Title: Oryctolagus cuniculus ALDH1L1 10-formyltetrahydrofolate dehydrogenase

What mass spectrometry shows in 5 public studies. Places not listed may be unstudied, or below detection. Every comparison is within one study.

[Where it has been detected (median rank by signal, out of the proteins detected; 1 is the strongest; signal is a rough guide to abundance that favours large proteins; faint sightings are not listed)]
liver (Oryctolagus cuniculus with Rabbit haemorrhagic disease virus) | #24 of 1200 (1 study)
liver | #29 of 800 (3 studies, 15 to 81)
heart left ventricle | #700 of 4300 (1 study)

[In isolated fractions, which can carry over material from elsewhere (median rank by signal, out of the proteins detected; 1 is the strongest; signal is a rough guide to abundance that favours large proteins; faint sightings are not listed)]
brain, extracellular vesicles | #130 of 1600 (1 study)